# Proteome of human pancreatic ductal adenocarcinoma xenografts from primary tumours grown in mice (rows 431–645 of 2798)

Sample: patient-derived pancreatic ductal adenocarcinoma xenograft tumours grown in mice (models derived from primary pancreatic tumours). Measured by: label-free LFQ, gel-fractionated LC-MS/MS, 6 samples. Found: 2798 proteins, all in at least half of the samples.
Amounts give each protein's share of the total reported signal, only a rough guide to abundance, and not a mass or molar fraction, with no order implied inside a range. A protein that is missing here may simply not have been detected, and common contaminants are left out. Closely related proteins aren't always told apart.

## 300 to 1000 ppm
ABHD14B (Putative protein-lysine deacylase ABHD14B) [Q96IU4] from Homo sapiens; Akr1b1 (Aldo-keto reductase family 1 member B1) [P45376] from Mus musculus; ANXA7 (Annexin A7) [P20073] from Homo sapiens; Apoa2 (Apolipoprotein A-II) [P09813] from Mus musculus; Arcn1 (Coatomer subunit delta) [Q5XJY5] from Mus musculus; ARF4 (ADP-ribosylation factor 4) [P18085] from Homo sapiens; ARHGAP1 (Rho GTPase-activating protein 1) [Q07960] from Homo sapiens; ATP5F1A (ATP synthase F(1) complex subunit alpha, mitochondrial) [P25705] from Homo sapiens; Atp5me (ATP synthase F(0) complex subunit e, mitochondrial) [Q06185] from Mus musculus; ATP5MK (ATP synthase F(0) complex subunit k, mitochondrial) [Q96IX5] from Homo sapiens; ATP5PB (ATP synthase peripheral stalk subunit b, mitochondrial) [P24539] from Homo sapiens; Atp6v1a (V-type proton ATPase catalytic subunit A) [P50516] from Mus musculus; B2m (Beta-2-microglobulin) [P01887] from Mus musculus; CACYBP (Calcyclin-binding protein) [Q9HB71] from Homo sapiens; CCT4 (T-complex protein 1 subunit delta) [P50991] from Homo sapiens; Clu (Clusterin) [Q06890] from Mus musculus; Cnpy2 (Protein canopy homolog 2) [Q9QXT0] from Mus musculus; Coro1a (Coronin-1A) [O89053] from Mus musculus; CORO1B (Coronin-1B) [Q9BR76] from Homo sapiens; CORO1C/CORO6 (Coronin-1C) [Q9ULV4] from Homo sapiens; Cox6a1 (Cytochrome c oxidase subunit 6A1, mitochondrial) [P43024] from Mus musculus; Ctsa (Lysosomal protective protein) [P16675] from Mus musculus; CTTN (Src substrate cortactin) [Q14247] from Homo sapiens; Dbi (Acyl-CoA-binding protein) [P31786] from Mus musculus; Dpysl3 (Dihydropyrimidinase-related protein 3) [Q62188] from Mus musculus; ECH1 (Delta(3,5)-Delta(2,4)-dienoyl-CoA isomerase, mitochondrial) [Q13011] from Homo sapiens; EIF2S1 (Eukaryotic translation initiation factor 2 subunit 1) [P05198] from Homo sapiens; EPRS1 (Bifunctional glutamate/proline--tRNA ligase) [P07814] from Homo sapiens.
Fbln2 (Fibulin-2) [P37889] from Mus musculus; FH (Fumarate hydratase, mitochondrial) [P07954] from Homo sapiens; FTH1 (Ferritin heavy chain) [P02794] from Homo sapiens; GFUS (GDP-L-fucose synthase) [Q13630] from Homo sapiens; Gm20547 (Protein Gm20547) [B8JJN0] from Mus musculus; Gsto1/Gsto2 (Glutathione S-transferase omega-1) [O09131] from Mus musculus; Hdlbp (Vigilin) [Q8VDJ3] from Mus musculus; HNRNPUL2 (Heterogeneous nuclear ribonucleoprotein U-like protein 2) [Q1KMD3] from Homo sapiens; HSD17B12 (Very-long-chain 3-oxoacyl-CoA reductase) [Q53GQ0] from Homo sapiens; HSPA4 (Heat shock 70 kDa protein 4) [P34932] from Homo sapiens; HYOU1/TEX15 (Hypoxia up-regulated protein 1) [Q9Y4L1] from Homo sapiens; IDH1 (Isocitrate dehydrogenase [NADP] cytoplasmic) [O75874] from Homo sapiens; KRT19 (Keratin, type I cytoskeletal 19) [P08727] from Homo sapiens; LGALS1 (Galectin-1) [P09382] from Homo sapiens; Lmna (Prelamin-A/C) [P48678] from Mus musculus; LRRC59 (Leucine-rich repeat-containing protein 59) [Q96AG4] from Homo sapiens; MCU (Calcium uniporter protein, mitochondrial) [Q8NE86] from Homo sapiens; MTCH2 (Mitochondrial carrier homolog 2) [Q9Y6C9] from Homo sapiens; MTHFD1 (C-1-tetrahydrofolate synthase, cytoplasmic) [P11586] from Homo sapiens; MUC5B (Mucin-5B) [Q9HC84] from Homo sapiens; NDRG1 (Protein NDRG1) [Q92597] from Homo sapiens; NDUFS3 (NADH dehydrogenase [ubiquinone] iron-sulfur protein 3, mitochondrial) [O75489] from Homo sapiens; NONO (Non-POU domain-containing octamer-binding protein) [Q15233] from Homo sapiens; OGDH (2-oxoglutarate dehydrogenase complex component E1) [Q02218] from Homo sapiens; PDLIM1 (PDZ and LIM domain protein 1) [O00151] from Homo sapiens; PLAC8 (Placenta-specific gene 8 protein) [Q9NZF1] from Homo sapiens; POTEE/POTEF/POTEKP (POTE ankyrin domain family member E) [Q6S8J3] from Homo sapiens; Ppib (Peptidyl-prolyl cis-trans isomerase B) [P24369] from Mus musculus.
Prdx2 (Peroxiredoxin-2) [Q61171] from Mus musculus; PSAP (Prosaposin) [P07602] from Homo sapiens; PSMB3 (Proteasome subunit beta type-3) [P49720] from Homo sapiens; PSMD2 (26S proteasome non-ATPase regulatory subunit 2) [Q13200] from Homo sapiens; RNH1 (Ribonuclease inhibitor) [P13489] from Homo sapiens; RPL14 (Large ribosomal subunit protein eL14) [P50914] from Homo sapiens; RPL6 (Large ribosomal subunit protein eL6) [Q02878] from Homo sapiens; RUVBL2 (RuvB-like 2) [Q9Y230] from Homo sapiens; SDHB (Succinate dehydrogenase [ubiquinone] iron-sulfur subunit, mitochondrial) [P21912] from Homo sapiens; SEPTIN9 (Septin-9) [Q9UHD8] from Homo sapiens; SON (Protein SON) [P18583] from Homo sapiens; SSB (Lupus La protein) [P05455] from Homo sapiens; STAT1 (Signal transducer and activator of transcription 1-alpha/beta) [P42224] from Homo sapiens; TPD52 (Tumor protein D52) [P55327] from Homo sapiens; TRIM28 (Transcription intermediary factor 1-beta) [Q13263] from Homo sapiens; UGP2 (UTP--glucose-1-phosphate uridylyltransferase) [Q16851] from Homo sapiens; UQCRC2 (Cytochrome b-c1 complex subunit 2, mitochondrial) [P22695] from Homo sapiens; UQCRH (Cytochrome b-c1 complex subunit 6, mitochondrial) [P07919] from Homo sapiens; Vps35 (Vacuolar protein sorting-associated protein 35) [Q9EQH3] from Mus musculus.

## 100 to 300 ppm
AARS1 (Alanine--tRNA ligase, cytoplasmic) [P49588] from Homo sapiens; ACLY (ATP-citrate synthase) [P53396] from Homo sapiens; ACP1 (Low molecular weight phosphotyrosine protein phosphatase) [P24666] from Homo sapiens; Actn4 (Alpha-actinin-4) [P57780] from Mus musculus; ALYREF (THO complex subunit 4) [Q86V81] from Homo sapiens; ANP32A/ANP32CP (Acidic leucine-rich nuclear phosphoprotein 32 family member A) [P39687] from Homo sapiens; Anpep (Aminopeptidase N) [P97449] from Mus musculus; Ap2a2 (AP-2 complex subunit alpha-2) [P17427] from Mus musculus; APEX1 (DNA repair nuclease/redox regulator APEX1) [P27695] from Homo sapiens; ASL (Argininosuccinate lyase) [P04424] from Homo sapiens.
ASPH (Aspartyl/asparaginyl beta-hydroxylase) [Q12797] from Homo sapiens; ATP2A2 (Sarcoplasmic/endoplasmic reticulum calcium ATPase 2) [P16615] from Homo sapiens; ATP5ME (ATP synthase F(0) complex subunit e, mitochondrial) [P56385] from Homo sapiens; ATP5MF (ATP synthase F(0) complex subunit f, mitochondrial) [P56134] from Homo sapiens; ATP6V1G1/ATP6V1G2 (V-type proton ATPase subunit G 1) [O75348] from Homo sapiens; BTF3 (Transcription factor BTF3) [P20290] from Homo sapiens; Calu (Calumenin) [O35887] from Mus musculus; CAPS (Calcyphosin) [Q13938] from Homo sapiens; Cbr2 (Carbonyl reductase [NADPH] 2) [P08074] from Mus musculus; CCT7 (T-complex protein 1 subunit eta) [Q99832] from Homo sapiens.
CEACAM6 (Cell adhesion molecule CEACAM6) [P40199] from Homo sapiens; Cfh (Complement factor H) [P06909] from Mus musculus; CHCHD3 (MICOS complex subunit MIC19) [Q9NX63] from Homo sapiens; CISD2 (CDGSH iron-sulfur domain-containing protein 2) [Q8N5K1] from Homo sapiens; Clic1 (Chloride intracellular channel protein 1) [Q9Z1Q5] from Mus musculus; Cndp2 (Cytosolic non-specific dipeptidase) [Q9D1A2] from Mus musculus; CNN2 (Calponin-2) [Q99439] from Homo sapiens; COTL1 (Coactosin-like protein) [Q14019] from Homo sapiens; Cox6c (Cytochrome c oxidase subunit 6C) [Q9CPQ1] from Mus musculus; COX7A2 (Cytochrome c oxidase subunit 7A2, mitochondrial) [P14406] from Homo sapiens.
Crip1 (Cysteine-rich protein 1) [P63254] from Mus musculus; Ctsh (Pro-cathepsin H) [P49935] from Mus musculus; CTSS (Cathepsin S) [P25774] from Homo sapiens; CYB5B (Cytochrome b5 type B) [O43169] from Homo sapiens; CYB5R3 (NADH-cytochrome b5 reductase 3) [P00387] from Homo sapiens; DDAH1 (N(G),N(G)-dimethylarginine dimethylaminohydrolase 1) [O94760] from Homo sapiens; DDB1 (DNA damage-binding protein 1) [Q16531] from Homo sapiens; Ddost (Dolichyl-diphosphooligosaccharide--protein glycosyltransferase 48 kDa subunit) [O54734] from Mus musculus; DDX1 (ATP-dependent RNA helicase DDX1) [Q92499] from Homo sapiens; DLST (Dihydrolipoyllysine-residue succinyltransferase component of 2-oxoglutarate dehydrogenase complex, mitochondrial) [P36957] from Homo sapiens.
ECI1 (Enoyl-CoA delta isomerase 1, mitochondrial) [P42126] from Homo sapiens; EHD1 (EH domain-containing protein 1) [Q9H4M9] from Homo sapiens; Ehd4 (EH domain-containing protein 4) [Q9EQP2] from Mus musculus; EIF3A (Eukaryotic translation initiation factor 3 subunit A) [Q14152] from Homo sapiens; EIF3B (Eukaryotic translation initiation factor 3 subunit B) [P55884] from Homo sapiens; EIF3C/EIF3CL (Eukaryotic translation initiation factor 3 subunit C) [Q99613] from Homo sapiens; EIF4G1 (Eukaryotic translation initiation factor 4 gamma 1) [Q04637] from Homo sapiens; ESYT1 (Extended synaptotagmin-1) [Q9BSJ8] from Homo sapiens; Fbln1 (Fibulin-1) [Q08879] from Mus musculus; Flnb (Filamin-B) [Q80X90] from Mus musculus.
G6PD (Glucose-6-phosphate 1-dehydrogenase) [P11413] from Homo sapiens; GOT1 (Aspartate aminotransferase, cytoplasmic) [P17174] from Homo sapiens; GPD2 (Glycerol-3-phosphate dehydrogenase, mitochondrial) [P43304] from Homo sapiens; Gpnmb (Transmembrane glycoprotein NMB) [Q99P91] from Mus musculus; GPX1 (Glutathione peroxidase 1) [P07203] from Homo sapiens; GSR (Glutathione reductase, mitochondrial) [P00390] from Homo sapiens; GSTM3 (Glutathione S-transferase Mu 3) [P21266] from Homo sapiens; H1-10 (Histone H1.10) [Q92522] from Homo sapiens; HDGF (Hepatoma-derived growth factor) [P51858] from Homo sapiens; HNRNPA0 (Heterogeneous nuclear ribonucleoprotein A0) [Q13151] from Homo sapiens.
HSD17B4 (Peroxisomal multifunctional enzyme type 2) [P51659] from Homo sapiens; IMMT (MICOS complex subunit MIC60) [Q16891] from Homo sapiens; ITGB1 (Integrin beta-1) [P05556] from Homo sapiens; ITGB4 (Integrin beta-4) [P16144] from Homo sapiens; ITIH4 (Inter-alpha-trypsin inhibitor heavy chain H4) [Q14624] from Homo sapiens; KHSRP (Far upstream element-binding protein 2) [Q92945] from Homo sapiens; KIF5B (Kinesin-1 heavy chain) [P33176] from Homo sapiens; LACTB2 (Endoribonuclease LACTB2) [Q53H82] from Homo sapiens; Lamp1 (Lysosome-associated membrane glycoprotein 1) [P11438] from Mus musculus; Lgals3 (Galectin-3) [P16110] from Mus musculus.
LMNB2 (Lamin-B2) [Q03252] from Homo sapiens; LTA4H (Leukotriene A-4 hydrolase) [P09960] from Homo sapiens; LYPLA1 (Acyl-protein thioesterase 1) [O75608] from Homo sapiens; MANF (Mesencephalic astrocyte-derived neurotrophic factor) [P55145] from Homo sapiens; Mapk3 (Mitogen-activated protein kinase 3) [Q63844] from Mus musculus; Mdh2 (Malate dehydrogenase, mitochondrial) [P08249] from Mus musculus; MGST1 (Microsomal glutathione S-transferase 1) [P10620] from Homo sapiens; MLEC (Malectin) [Q14165] from Homo sapiens; MUC5AC (Mucin-5AC) [E9PGF7] from Homo sapiens; MYO1D (Unconventional myosin-Id) [O94832] from Homo sapiens.
NAPA (Alpha-soluble NSF attachment protein) [P54920] from Homo sapiens; NAPRT (Nicotinate phosphoribosyltransferase) [Q6XQN6] from Homo sapiens; NAXE (NAD(P)H-hydrate epimerase) [Q8NCW5] from Homo sapiens; Ndufa4 (Cytochrome c oxidase subunit NDUFA4) [Q62425] from Mus musculus; NDUFS1 (NADH-ubiquinone oxidoreductase 75 kDa subunit, mitochondrial) [P28331] from Homo sapiens; Ngp (Neutrophilic granule protein) [O08692] from Mus musculus; NIBAN2 (Protein Niban 2) [Q96TA1] from Homo sapiens; NMES1 (Normal mucosa of esophagus-specific gene 1 protein) [Q9C002] from Homo sapiens; NUDT5 (ADP-sugar pyrophosphatase) [Q9UKK9] from Homo sapiens; NUMA1 (Nuclear mitotic apparatus protein 1) [Q14980] from Homo sapiens.
Ostf1 (Osteoclast-stimulating factor 1) [Q62422] from Mus musculus; PAICS (Bifunctional phosphoribosylaminoimidazole carboxylase/phosphoribosylaminoimidazole succinocarboxamide synthetase) [P22234] from Homo sapiens; PCMT1 (Protein-L-isoaspartate(D-aspartate) O-methyltransferase) [P22061] from Homo sapiens; PDLIM5 (PDZ and LIM domain protein 5) [Q96HC4] from Homo sapiens; PDLIM7 (PDZ and LIM domain protein 7) [Q9NR12] from Homo sapiens; PGM1 (Phosphoglucomutase-1) [P36871] from Homo sapiens; PLIN3 (Perilipin-3) [O60664] from Homo sapiens; Pnp (Purine nucleoside phosphorylase) [P23492] from Mus musculus; PPA2 (Inorganic pyrophosphatase 2, mitochondrial) [Q9H2U2] from Homo sapiens; PRKCSH (Glucosidase 2 subunit beta) [P14314] from Homo sapiens.
Psmb4 (Proteasome subunit beta type-4) [P99026] from Mus musculus; PSMB5 (Proteasome subunit beta type-5) [P28074] from Homo sapiens; PSMB8 (Proteasome subunit beta type-8) [P28062] from Homo sapiens; Ptma (Prothymosin alpha) [P26350] from Mus musculus; RAB21 (Ras-related protein Rab-21) [Q9UL25] from Homo sapiens; RARS1 (Arginine--tRNA ligase, cytoplasmic) [P54136] from Homo sapiens; Rbm3 (RNA-binding protein 3) [O89086] from Mus musculus; REEP5 (Receptor expression-enhancing protein 5) [Q00765] from Homo sapiens; Rnh1 (Ribonuclease inhibitor) [Q91VI7] from Mus musculus; RNPEP (Aminopeptidase B) [Q9H4A4] from Homo sapiens.
RTCB (RNA-splicing ligase RtcB homolog) [Q9Y3I0] from Homo sapiens; RTN3 (Reticulon-3) [O95197] from Homo sapiens; S100A13 (Protein S100-A13) [Q99584] from Homo sapiens; S100a6 (Protein S100-A6) [P14069] from Mus musculus; SARNP (SAP domain-containing ribonucleoprotein) [P82979] from Homo sapiens; Sbds (Ribosome maturation protein SBDS) [P70122] from Mus musculus; SDCBP (Syntenin-1) [O00560] from Homo sapiens; SELENBP1 (Methanethiol oxidase) [Q13228] from Homo sapiens; Septin11 (Septin-11) [Q8C1B7] from Mus musculus; Serpinb6 (Serpin B6) [Q60854] from Mus musculus.
SLC25A11 (Mitochondrial 2-oxoglutarate/malate carrier protein) [Q02978] from Homo sapiens; Slc25a4 (ADP/ATP translocase 1) [P48962] from Mus musculus; SOD2 (Superoxide dismutase [Mn], mitochondrial) [P04179] from Homo sapiens; SORD (Sorbitol dehydrogenase) [Q00796] from Homo sapiens; SPR (Sepiapterin reductase) [P35270] from Homo sapiens; SRP14 (Signal recognition particle 14 kDa protein) [P37108] from Homo sapiens; SRP9 (Signal recognition particle 9 kDa protein) [P49458] from Homo sapiens; SSR4 (Translocon-associated protein subunit delta) [P51571] from Homo sapiens; STOM (Stomatin) [P27105] from Homo sapiens; SUB1 (Activated RNA polymerase II transcriptional coactivator p15) [P53999] from Homo sapiens.
SYNGR2 (Synaptogyrin-2) [O43760] from Homo sapiens; TMX1 (Thioredoxin-related transmembrane protein 1) [Q9H3N1] from Homo sapiens; TPD52L2 (Tumor protein D54) [O43399] from Homo sapiens; Tpi1 (Triosephosphate isomerase) [P17751] from Mus musculus; TRAP1 (Heat shock protein 75 kDa, mitochondrial) [Q12931] from Homo sapiens; UBE2V2 (Ubiquitin-conjugating enzyme E2 variant 2) [Q15819] from Homo sapiens; UQCRFS1/UQCRFS1P1 (Cytochrome b-c1 complex subunit Rieske, mitochondrial) [P47985] from Homo sapiens; UQCRQ (Cytochrome b-c1 complex subunit 8) [O14949] from Homo sapiens; VAPB (Vesicle-associated membrane protein-associated protein B/C) [O95292] from Homo sapiens; VASP (Vasodilator-stimulated phosphoprotein) [P50552] from Homo sapiens.